**Cystathionine gamma-lyase (Cth), Mus musculus**

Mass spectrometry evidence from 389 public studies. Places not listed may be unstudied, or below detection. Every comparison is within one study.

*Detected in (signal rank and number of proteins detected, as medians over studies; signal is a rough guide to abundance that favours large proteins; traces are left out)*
  liver; no. 170 of 4300 (99 studies, middle half 120 to 270)
  pancreas; no. 260 of 4800 (4 studies, 200 to 640)
  primary hepatocytes; no. 320 of 4900 (2 studies, 160 to 470)
  hepatocytes; no. 330 of 3900 (5 studies, 160 to 990)
  kidney; no. 400 of 4800 (28 studies, middle half 300 to 510)
  cecum; no. 470 of 4200 (1 study)
  pluripotent stem cells; no. 610 of 7000 (1 study)
  NSC-34 cells; no. 600 of 6300 (1 study)
  large intestine; no. 700 of 7300 (1 study)
  feces (Mus musculus with microbial community); no. 110 of 170 (1 study)
  feces (microbial community with Mus musculus); no. 230 of 750 (1 study)
  kidney tubules; no. 670 of 6100 (2 studies, 600 to 750)
  LM3 cells; no. 660 of 5800 (1 study)
  jejunum; no. 670 of 4500 (4 studies, 380 to 970)
  gastruloids; no. 710 of 5000 (1 study)
  CGR8 cells; no. 860 of 6000 (1 study)
  blood plasma (Mus musculus with Candida albicans); no. 240 of 450 (1 study)
  colon crypt stem cells; no. 460 of 1600 (1 study)
  proximal colon; no. 910 of 5900 (1 study)
  intestine; no. 920 of 6000 (4 studies, 210 to 2900)
  rectus femoris muscle; no. 620 of 2700 (1 study)
  feces; no. 390 of 990 (1 study)
  C2C12 myoblasts; no. 530 of 1700 (1 study)
  colon absorptive progenitor cells; no. 530 of 1600 (1 study)
  small intestine epithelium; no. 850 of 4200 (2 studies, 710 to 1000)
  distal colon; no. 1100 of 6000 (1 study)
  embryonic stem cells; no. 1000 of 5000 (24 studies, middle half 480 to 1300)
  small intestine; no. 1000 of 5200 (3 studies, 460 to 1300)
  ileum; no. 890 of 3600 (2 studies, 790 to 1000)
  glomerulus; no. 970 of 4200 (5 studies, 880 to 3300)
  kidney cortex; no. 630 of 1700 (2 studies, 380 to 880)
  colonic mucus; no. 630 of 1500 (1 study)
  lung adenocarcinoma cells; no. 1200 of 5500 (1 study)
  visceral adipose tissue; no. 1300 of 6300 (2 studies, 900 to 1800)
  kidney (Mus musculus with Mouse kidney parvovirus); no. 800 of 2100 (1 study)
  intestinal epithelial cells; no. 1500 of 7300 (1 study)
  colon enterocytes; no. 680 of 1500 (1 study)
  intestinal organoids; no. 1200 of 4600 (3 studies, 620 to 1400)
  Pfa1 embryonic fibroblasts; no. 810 of 1900 (1 study)
  reprogrammed hepatocytes; no. 1200 of 3800 (1 study)
  IMG microglial cells; no. 1700 of 7700 (2 studies, 1400 to 1900)
  blood plasma; no. 580 of 840 (3 studies, 320 to 890)
  sperm; no. 1300 of 4200 (3 studies, 920 to 1800)
  ileum (Mus musculus with Schistosoma mansoni); no. 670 of 1100 (1 study)
  small cell lung cancer cells; no. 1600 of 5700 (1 study)
  tenocytes; no. 1600 of 6200 (1 study)
  subcutaneous adipose tissue; no. 1700 of 6200 (2 studies, 1600 to 1800)
  morula; no. 860 of 1600 (3 studies, 770 to 1100)
  colon epithelial cells; no. 1700 of 5800 (4 studies, 1500 to 2700)
  N9 microglia; no. 1800 of 6300 (1 study)
  colon; no. 1300 of 3400 (11 studies, middle half 1100 to 1400)
  Paneth cells; no. 1600 of 4600 (1 study)
  colon secretory progenitor cells; no. 770 of 1100 (1 study)
  embryonic fibroblasts; no. 1800 of 6000 (16 studies, middle half 1000 to 2900)
  anterior presomitic mesoderm; no. 2000 of 7500 (1 study)
  lymph node T cells; no. 2000 of 7000 (1 study)
  stomach; no. 2000 of 7400 (2 studies, 2000 to 2100)
  somites; no. 2100 of 7500 (1 study)
  pre-B cells; no. 1300 of 3100 (1 study)
  pancreatic islets; no. 1800 of 5500 (3 studies, 1700 to 5200)
  Paneth cells (Mus musculus with Salmonella enterica); no. 1700 of 4600 (1 study)
  immortalized bone marrow-derived macrophages; no. 1500 of 3500 (3 studies, 1200 to 2300)
  cancer-associated fibroblasts; no. 1900 of 5500 (1 study)
  NIH-3T3 cells; no. 2000 of 5700 (5 studies, 1000 to 4500)
  retinal progenitor cells; no. 1800 of 4700 (1 study)
  posterior presomitic mesoderm; no. 2300 of 7400 (1 study)
  gonadal adipose tissue; no. 2100 of 6400 (1 study)
  embryo; no. 2000 of 5700 (1 study)
  blastocyst; no. 1800 of 4300 (4 studies, 1400 to 2300)
  AML12 cells; no. 2100 of 5800 (2 studies, 1400 to 2800)
  Pfa1 cells; no. 1800 of 4100 (1 study)
  neural stem cells; no. 2200 of 6000 (2 studies, 1500 to 2900)
  CD8+ T cells; no. 2400 of 6800 (8 studies, middle half 1400 to 3000)
  cortical thymic epithelial cells; no. 1600 of 2900 (1 study)
  cortex; no. 2400 of 6700 (1 study)
  LLC cells; no. 2200 of 5500 (1 study)
  Neuro-2a cells; no. 2200 of 5200 (4 studies, 620 to 4000)
  immortalized macrophages; no. 1800 of 3400 (2 studies, 1100 to 2400)
  colon epithelium (Mus musculus with Citrobacter rodentium); no. 2400 of 6300 (1 study)
  retina; no. 2400 of 6100 (5 studies, 1900 to 2500)
  midbrain; no. 2200 of 5100 (1 study)
  Hepa 1-6 cells; no. 2200 of 4500 (1 study)
  sublingual gland; no. 2100 of 3900 (1 study)
  mIMCD-3 cells; no. 2400 of 5100 (2 studies, 1800 to 3000)
  head; no. 2600 of 5800 (1 study)
  B16 cells; no. 2600 of 5600 (1 study)
  epididymal white adipose tissue; no. 2600 of 5500 (4 studies, 1300 to 3100)
  fibroblasts; no. 2900 of 6400 (2 studies, 2100 to 3800)
  pancreatic cancer organoids; no. 2700 of 5100 (1 study)
  cortical astrocytes; no. 3000 of 6500 (1 study)
  Th2 cells; no. 3200 of 7200 (2 studies, 2000 to 4400)
  iKras PDAC cells; no. 2700 of 5100 (1 study)
  B16-F10 cells; no. 3300 of 7400 (1 study)
  submandibular gland; no. 2400 of 3900 (1 study)
  skeletal muscle; no. 3000 of 5900 (2 studies, 2100 to 3800)
  Th17 cells; no. 2600 of 4600 (2 studies, 1100 to 4200)
  kidney glomerulus; no. 3600 of 8800 (1 study)
  intestinal crypts; no. 2500 of 4100 (1 study)
  RAW264.7 cells; no. 2900 of 5300 (3 studies, 2600 to 3400)
  MEF cells; no. 2800 of 5100 (1 study)
  brown adipose tissue; no. 3600 of 7900 (1 study)
  muscle-tendon junction; no. 2400 of 3400 (1 study)
  kidney medullary cells; no. 2700 of 4200 (1 study)
  striatum; no. 3500 of 7000 (2 studies, 2400 to 4500)
  pancreatic epithelial cells; no. 3000 of 5400 (1 study)
  thymus; no. 3700 of 7900 (2 studies, 3700 to 3800)
  J774A.1 cells; no. 3300 of 5900 (1 study)
  subcutaneous white adipose tissue; no. 3400 of 6100 (3 studies, 1900 to 3900)
  pericytes; no. 3100 of 5000 (1 study)
  cerebral cortex; no. 3700 of 7000 (3 studies, 3100 to 4500)
  neocortex; no. 3300 of 5100 (1 study)
  liver sinusoidal endothelial cells; no. 3700 of 6500 (1 study)
  muscle stem cells; no. 3800 of 6900 (1 study)
  pancreatic cancer cells; no. 3900 of 7100 (1 study)
  hippocampus; no. 3800 of 6800 (7 studies, 2600 to 5100)
  nucleus accumbens; no. 3400 of 5400 (1 study)
  soleus muscle; no. 3400 of 5100 (2 studies)
  astrocytes; no. 3900 of 6800 (2 studies, 3600 to 4300)
  gonadal white adipocytes; no. 4200 of 7600 (1 study)
  thalamus; no. 4500 of 8800 (1 study)
  BMA3.1A7 cells; no. 3600 of 5500 (1 study)
  forebrain; no. 4200 of 7600 (1 study)
  lung; no. 4000 of 6800 (8 studies, middle half 3200 to 4400)
  cytotoxic T cells; no. 4000 of 6800 (2 studies, 3500 to 4500)
  neuroblastoma tumor; no. 4400 of 8200 (2 studies, 3000 to 5800)
  brain; no. 4200 of 6900 (13 studies, middle half 2800 to 4400)
  mammary xenograft tumor (Homo sapiens with Mus musculus); no. 4600 of 8100 (1 study)
  paw skin; no. 4300 of 6900 (2 studies, 4200 to 4500)
  lung fibroblasts; no. 4500 of 7100 (1 study)
  embryo head; no. 4600 of 7400 (1 study)
  glomeruli; no. 5300 of 9700 (1 study)
  hypothalamus; no. 4600 of 7100 (3 studies, 4100 to 4900)
  ovary; no. 4900 of 7900 (1 study)
  BV-2 cells; no. 5400 of 8100 (1 study)
  MIN6 cells; no. 5500 of 8300 (1 study)
  hepatoma cells; no. 5700 of 8600 (1 study)

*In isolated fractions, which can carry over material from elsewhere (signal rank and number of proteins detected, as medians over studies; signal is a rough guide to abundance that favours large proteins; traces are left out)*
  liver, cytoplasm; no. 110 of 6600 (1 study)
  liver, extracellular vesicles; no. 73 of 1400 (1 study)
  liver, post-nuclear supernatant; no. 150 of 3800 (1 study)
  liver, membranes; no. 180 of 3500 (1 study)
  primary hepatocytes, culture medium; no. 170 of 2900 (1 study)
  hepatocytes, culture medium; no. 140 of 1400 (1 study)
  kidney, extracted fraction; no. 310 of 2300 (1 study)
  primary hepatocytes, insoluble fraction; no. 340 of 2200 (1 study)
  9091 pancreatic cancer cells, culture medium; no. 390 of 2700 (1 study)
  stem cells, chromatin; no. 510 of 4300 (1 study)
  liver, extracellular matrix; no. 420 of 2800 (1 study)
  embryonic fibroblasts, culture medium; no. 280 of 1000 (1 study)
  liver, mitochondria; no. 520 of 2500 (2 studies, 410 to 620)
  liver, nuclear extract; no. 860 of 6500 (1 study)
  pancreatic cancer cells, culture medium; no. 770 of 2800 (1 study)
  liver, nucleus; no. 780 of 2800 (1 study)
  embryonic stem cells, nucleus; no. 990 of 4200 (1 study)
  kidney, nuclear extract; no. 1600 of 7200 (1 study)
  gonadal white adipocytes, culture medium; no. 2000 of 6900 (1 study)
  lung, nuclear extract; no. 2200 of 7400 (1 study)

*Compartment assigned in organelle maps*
  cytosol; E14TG2a cells
  cytoplasm; liver

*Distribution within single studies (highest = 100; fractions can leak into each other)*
  liver 100, kidney 55, brain 14
  kidney 100
  morula 100, blastocyst 57, 8-cell embryo 47, 4-cell embryo 23, down to late 2-cell embryo 4
  liver 100, kidney 27, brain 9
  liver 100, kidney 32, large intestine 15, small intestine 6, down to spleen 1
  fractions of neural stem cells: cytosol 100, whole 50, nucleus 11

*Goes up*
  splenic CD23+ B cells from mice, purified and stimulated in vitro; TLR9 ligand added vs none, in wild-type B cells stimulated with anti-IgM and anti-CD40: 4.3-fold (n=4)
  splenic CD23+ B cells from mice, purified and stimulated in vitro; TLR9 ligand added vs none, in Rock1 knockout B cells stimulated with anti-IgM and anti-CD40: 4.7-fold (n=4)
  blastocysts from C57BL/6J female x PWK/PhJ male mice, cultured in vitro from 8-cell embryos vs full-grown oocytes of C57BL/6J female mice; blastocyst vs full-grown oocyte: quantified only in Blastocyst (n=2)
  blood plasma of haptoglobin-knockout mice; 5 days after Trypanosoma brucei brucei infection vs before infection, in haptoglobin-knockout mice: quantified only in Hp-/-, infected (n=4)
  brain of C57BL/6J mice; 4 weeks vs 1 week of age: 1.9-fold (n=9)
  C2C12 mouse myotubes; T-cadherin siRNA vs control siRNA: 1.8-fold (n=4)
  cultured Kras-driven mouse cancer cells (PMXS vector control line); 24 h starvation vs untreated: 1.3-fold (n=3)
  primary CD4+ T cells from mice transduced with a Foxk1 vector vs primary CD4+ T cells from mice transduced with an empty vector; FOXK1 overexpression vs empty vector, both activated with CD3/CD28 for 24 h: 2.1-fold (n=4)
  primary CD4+ T cells from mice transduced with a Foxk1 vector vs primary CD4+ T cells from mice transduced with an empty vector; FOXK1 overexpression vs empty vector, both activated with CD3/CD28 for 48 h: 2.7-fold (n=4)
  primary CD4+ T cells from mice transduced with an empty vector; CD3/CD28 activation for 24 h vs non-stimulated, empty vector: 1.5-fold (n=4)
  primary CD4+ T cells from mice transduced with an empty vector; CD3/CD28 activation for 48 h vs non-stimulated, empty vector: 1.7-fold (n=4)
  anti-CD3-activated CD8 T cells from spleens of OT-I/Cas9 mice, expanded in culture; AGN192403 vs vehicle: 2-fold (n=3)
  anti-CD3-activated CD8 T cells from spleens of OT-I/Cas9 mice, expanded in culture; Tmed10 knockout vs non-targeting control sgRNA: 2.9-fold (n=6)
  CD8+ T cells from wild-type mice; CD3/CD28 stimulation for 48 h vs not stimulated, Foxk1 knockout: quantified only in KO 48 h (n=4)
  in vitro activated cytotoxic T lymphocytes from mouse, maintained in IL-2; Usp30 knockout vs wild type, IL-2 maintained: 3.6-fold (n=4)
  mouse embryonic fibroblasts; 1.5 mM IMT (48 h) vs untreated control: 2-fold (n=4)
  mouse embryonic stem cells (E14TG2a) differentiated towards epiblast-like cells; 24 h of epiblast-like cell induction vs untreated: 1.6-fold (n=4)
  mouse E14Tg2a embryonic stem cells; serum/LIF steady state vs 2iL ground state: 1.6-fold (n=3)
  mouse E14Tg2a embryonic stem cells; 2iL to serum/LIF for 1 day vs 2iL: 1.5-fold (n=3)
  mouse E14 embryonic stem cells cultured without feeders; hypoxia (2% O2, 7 days) vs normoxia (20% O2): 1.6-fold (n=2)
  mouse EPP2 pancreatic cancer cells with doxycycline-induced Cas9; Ctu1 knockout vs control, both DMSO: 2.1-fold (n=5)
  mouse EPP2 pancreatic cancer cells with doxycycline-induced Cas9; Elp3 knockout vs control, both DMSO: 4.2-fold (n=5)
  mouse EPP2 pancreatic cancer cells with doxycycline-induced Cas9; Ctu1 knockout vs control, both with 50 nM rapamycin: 4.3-fold (n=5)
  mouse EPP2 pancreatic cancer cells with doxycycline-induced Cas9; Elp3 knockout vs control, both with 50 nM rapamycin: 5-fold (n=5)
  mouse H2.35 liver epithelial cells; 0.3 µM remdesivir plus 6 µM ivermectin vs infected DMSO control: 1.7-fold (n=3)
  mouse H2.35 liver epithelial cells; remdesivir plus ivermectin vs 0.3 µM remdesivir alone, both infected: 2.2-fold (n=3)
  heart tissue of mice; heterozygous Chchd10 mutant knock-in vs wild type: 1.8-fold (n=4)
  immortalized adult-derived mouse microglial (IMG) cells; LPS (24 h) vs untreated, in wild type cells: 6-fold (n=3)
  immortalized adult-derived mouse microglial (IMG) cells; LPS (24 h) vs untreated, in Kdm5b knockout cells: 9-fold (n=3)
  immortalized bone-marrow-derived macrophages from mice; Pam3CSK4 (100 ng/mL, 6 h) vs untreated: 5.8-fold (n=3)
  immortalized bone-marrow-derived macrophages from mice; extracellular Kdo2-lipid A (1 ng/mL, 24 h) vs untreated: 3.2-fold (n=3)
  immortalized bone-marrow-derived macrophages from mice; transfected Kdo2-lipid A (1 ng/mL, 24 h) vs untreated: 2.2-fold (n=3)
  immortalized bone-marrow-derived macrophages from mice; Pam3CSK4 priming then transfected Kdo2-lipid A vs untreated: 4.2-fold (n=3)
  immortalized bone-marrow-derived macrophages from mice; Pam3CSK4 priming then transfected lipid IVa vs untreated: 3.2-fold (n=3)
  immortalized mouse macrophages (wild type); LPS (24 h) vs untreated: 2.8-fold (n=3)
  mini-gut organoids grown from mouse Lgr5+ intestinal stem cells in Matrigel; differentiated enterocyte-like state (Wnt inhibition with IWP-2) vs crypt-like state (Wnt stimulation with CHIR99021): 4.8-fold (n=3)
  mini-gut organoids grown in Matrigel from mouse Lgr5+ intestinal stem cells; differentiated (Wnt inhibition, IWP-2) vs crypt-like (Wnt stimulation, CHIR99021): 4.8-fold (n=3)
  small intestinal organoids from VillinCreER T2 Cdk8 flox/flox Cdk19 knockout mice; 4-OHT-induced Cdk8 deletion (Cdk8/19 knockout) vs ethanol vehicle: 1.6-fold (n=3)
  J774.2 mouse macrophage cells; Mycobacterium tuberculosis infection (MOI 5, 24 h) vs uninfected: 3.1-fold (n=3)
  kidney of C57BL/6J mice; 4 weeks vs 1 week of age: 2.9-fold (n=10)
  Slc33a1 knockout KPK mouse lung cancer cells; Slc33a1 knockout with empty vector vs Slc33a1 cDNA add-back: 4.6-fold (n=3)
  mouse oocytes and preimplantation embryos; late 2-cell embryo vs late 1-cell embryo: quantified only in late 2-cell (n=3)
  liver of male C57BL/6 mice; NPLC0393 vs no NPLC0393, both with CCl4: 1.4-fold (n=3)
  liver of C57BL/6J mice; 4 weeks vs 1 week of age: 2.6-fold (n=10)
  livers of adult female mice after 24 h fasting; hepatocyte Tsc1 knockout with RagA GTP vs wild type: 1.4-fold (n=4)
  liver of male C57BL/6J mice; cold (5 °C) vs thermoneutral (30 °C), 3 weeks: 1.8-fold (n=8)
  liver of mice; long-acting glucagon analogue vs vehicle, chow diet: 5-fold (n=4)
  liver of mice; long-acting glucagon analogue vs vehicle, wild type on high-fat diet: 4.1-fold (n=4)
  allograft tumors of mouse melanoma cells grown in C57BL/6 mice; Ndufs4 knockout vs non-targeting control: 1.6-fold (n=4)
  mouse oocytes and preimplantation embryos; morula vs 8-cell embryo: 2.1-fold (n=3)
  mouse NIH-3T3 fibroblasts; valinomycin vs vehicle: 2.8-fold (n=3)
  oocytes isolated from mouse ovaries; postnatal day 10 vs day 5: 1.6-fold (n=6)
  murine T cells; hypoxia vs normoxia, wild type: 2.4-fold (n=4)

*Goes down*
  secreted proteins in concentrated culture supernatant of mouse 9091 pancreatic cancer cells; trametinib plus nintedanib (7 days) vs untreated: 5-fold (n=3)
  splenic B cells from Cd23-cre mice activated for 24 h on CD40L-expressing feeder cells with IL-4; Eif4a1 knockout vs wild type: 14-fold (n=3)
  C2C12 mouse myoblast cells; Zbed6 knockout vs wild type: 3.1-fold
  activated OT-1 CD8 T cells expanded in culture from mouse lymph nodes, fixed and sorted by cell cycle phase; late G1 (high phospho-Rb) vs G0/early G1 (low phospho-Rb): 1.6-fold (n=3)
  EpCAM+ colonic epithelial cells sorted from distal colon of C57BL/6 mice; wild-type C. rodentium-attached cells (6 dpi) vs uninfected: 3.8-fold (n=3)
  EpCAM+ colonic epithelial cells sorted from distal colon of C57BL/6 mice; CRM12 C. rodentium-attached cells (6 dpi) vs uninfected: 3.4-fold (n=3)
  distal colon of mice; treated vs untreated: 1.5-fold (n=8)
  mouse embryonic fibroblasts and early iPSC colonies during reprogramming with Yamanaka factors; CYLD-deficient vs wild-type, day 3 of reprogramming: 2.6-fold (n=3)
  mouse embryonic fibroblasts and early iPSC colonies during reprogramming with Yamanaka factors; CYLD-deficient vs wild-type, day 4 of reprogramming: quantified only in WT day 4 (n=3)
  female 1.8 XX mouse embryonic stem cells; Klhl13 and Dusp9 heterozygous deletion vs XX wild type: 1.6-fold (n=6)
  mouse embryonic stem cell lines cultured in 2i medium without feeders; NOD vs B6 strain background: 1.4-fold (n=9)
  mouse embryonic stem cell-derived gastruloids; 48 h vs 0 h: 1.8-fold (n=3)
  mouse embryonic stem cell-derived gastruloids; 72 h vs 0 h: 2.6-fold (n=3)
  mouse embryonic stem cell-derived gastruloids; 96 h vs 0 h: 3.3-fold (n=3)
  mouse embryonic stem cell-derived gastruloids; 120 h vs 0 h: 4.6-fold (n=3)
  medium conditioned for 24 h by gonadal white adipose tissue adipocytes from high-fat-diet-fed mice; medium from Atg7 knockout adipocytes vs medium from wild type adipocytes, both on high-fat diet: 3-fold (n=4)
  mouse H2.35 liver epithelial cells; 10 µM remdesivir vs infected DMSO control: 1.7-fold (n=3)
  immortalized bone-marrow-derived macrophages from mice; extracellular lipid IVa vs extracellular Kdo2-lipid A (1 ng/mL, 24 h): 3.6-fold (n=3)
  immortalized mouse macrophages with CRISPR MARCKS knockout; LPS (6 h) vs untreated, in MARCKS knockout cells: 1.5-fold (n=3)
  intestinal epithelial cells isolated from the colon of mice; wild-type Citrobacter rodentium infection vs uninfected: 1.8-fold (n=2)
  kidney of adult mice; unilateral ureteral obstruction vs sham operation: 14-fold (n=5)
  kidney of male mice; ischemia-reperfusion injury vs sham, both on methionine-deprived diet: 1.6-fold (n=3)
  extracted fraction of kidneys from mice; Pkd1nl/nl vs wild type: 2.3-fold (n=4)
  kidney of mice with hepatocyte-specific Uox deletion and control mice; liver-specific Uox knockout vs control: 2-fold (n=6)
  mitochondria isolated from liver of adult C3H/HeJ mice; DEN-induced tumor vs saline-treated liver: 4.2-fold (n=8)
  mitochondria isolated from liver of adult C3H/HeJ mice; DEN-induced tumor vs nontumor tissue of DEN-treated mice: 3.3-fold (n=9)
  liver of C57BL/6N-background mice; Apc/Smad4 intestinal cancer cachexia vs wild-type littermates, females: 1.6-fold (n=2)
  liver of C57BL/6N-background mice; Apc/Smad4 intestinal cancer cachexia vs wild-type littermates, males: 1.7-fold (n=2)
  liver of male C57BL/6 mice; CCl4 vs olive oil control: 1.4-fold (n=3)
  liver of mice; HPRT1 DsiRNA lipid nanoparticles vs no lipid nanoparticles, wild type: 2.1-fold (n=3)
  liver of adult male C57BL/6J mice; high-fat diet vs normal chow diet: 1.6-fold (n=2)
  liver of mice; advanced NASH (fibrotic) vs normal: 2.9-fold (n=8)
  liver of Ldlr-deficient mice; high-fat diet vs regular chow diet, 6 months: 1.7-fold (n=6)
  liver of adult male mice; fast food-mimicking diet vs low-fat diet, both at 22 °C for 24 weeks: 1.7-fold (n=6)
  quiescent primary lung fibroblasts from mice, grown to confluence in culture; 450 mOsm/l medium vs 350 mOsm/l control, both at 37 °C: 1.9-fold (n=2)
  quiescent primary lung fibroblasts from mice, grown to confluence in culture; 32 °C vs 37 °C, both in 350 mOsm/l medium: 1.4-fold (n=2)
  mouse MBEC4 brain microvascular endothelial cells; GCN2iB vs DMSO, in normal arginine medium: 2.7-fold (n=3)
  mouse MBEC4 brain microvascular endothelial cells; GCN2iB vs DMSO, in low arginine medium: 2.8-fold (n=3)
  mouse NIH-3T3 fibroblasts; valinomycin with oleic acid vs valinomycin alone: 2.3-fold (n=3)
  proximal colon of mice; treated vs untreated: 1.6-fold (n=8)
  in vitro differentiated Th17 T cells from mouse; Stat3 S727 mutant vs wild type: 1.6-fold (n=4)
  24 h urine collections from adult LRP2(fl/fl);apoE-Cre mice; proximal tubule megalin deletion vs Cre-negative control, before cardiac arrest and CPR: 2.6-fold (n=2)

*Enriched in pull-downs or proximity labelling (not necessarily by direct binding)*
  streptavidin pull-downs of biotinylated proteins from mouse cortical neurons; PSD95 turboID vs cytosolic turboID: quantified only in PSD95 turboID (n=2)
  anti-GR ChIP pull-downs from mouse embryonic fibroblasts; anti-GR pull-down vs IgG pull-down, in wild-type cells: quantified only in wild-type GR (n=3)

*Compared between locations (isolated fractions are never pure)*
  Mus musculus; secretory progenitors and deep crypt secretory cells vs stem cells: 3-fold lower (n=3)
  FACS-sorted cells from mouse embryonic stem cell-derived gastruloids; BFP-positive vs reporter-negative cells: 5.2-fold higher (n=3)
  FACS-sorted cells from mouse embryonic stem cell-derived gastruloids; RFP-positive vs reporter-negative cells: 1.9-fold higher (n=3)
  Mus musculus; kidney vs brain: 4-fold higher (n=2)
  Mus musculus; kidney vs brain: 3.1-fold higher (n=2)
  Mus musculus nuclear extract; kidney vs liver, ZT4: 2.3-fold lower (n=3)
  Mus musculus; abscess vs cortex, 4 days post infection: 3.6-fold lower (n=3)
  Mus musculus; abscess vs cortex, 10 days post infection: quantified only in Cortex 10 dpi (n=2)
  hepatocytes sorted by CD73 and E-cadherin from mouse liver; lobule layer 8 vs lobule layer 1: 2.5-fold higher (n=5)
  Mus musculus; liver vs kidney: 1.9-fold higher (n=4)
  Mus musculus; liver vs brain: 7.3-fold higher (n=2)
  Mus musculus liver; pericentric heterochromatin vs whole nuclei, liver: 21-fold lower (n=3)
  Mus musculus; liver vs brain: 11-fold higher (n=2)
  Mus musculus; lung vs kidney: quantified only in kidney (n=3)
  Mus musculus membranes; lung vs liver: quantified only in Liver untreated (n=3)
  Mus musculus nuclear extract; lung vs liver, ZT7: 21-fold lower (n=3)
  mouse neural stem cells; nucleus vs whole cell input: 4.6-fold lower (n=4)
  mouse neural stem cells; nucleus vs cytosol: 9.4-fold lower (n=4)